# guaB Inosine-5'-monophosphate dehydrogenase, Akkermansia muciniphila [B2UQ38]

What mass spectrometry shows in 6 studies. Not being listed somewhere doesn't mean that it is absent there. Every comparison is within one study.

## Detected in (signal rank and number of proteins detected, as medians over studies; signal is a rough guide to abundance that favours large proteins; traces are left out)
- cultured cells [rank 200 of 1400 (4 studies, 100 to 360)]
- feces (Mus musculus with Bacteroides caecimuris with Akkermansia muciniphila) [rank 1300 of 3900 (1 study)]

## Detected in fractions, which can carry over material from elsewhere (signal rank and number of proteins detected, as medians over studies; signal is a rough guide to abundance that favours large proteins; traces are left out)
- cultured cells, extracellular vesicles [rank 52 of 1200 (1 study)]
- cultured cells, EV-free supernatant [rank 100 of 1000 (1 study)]

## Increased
- added Akkermansia muciniphila vs Bacteroides caecimuris alone, in control mice, in feces of gnotobiotic mice colonized with Bacteroides caecimuris: quantified only in wild type, +Akkermansia (n=6)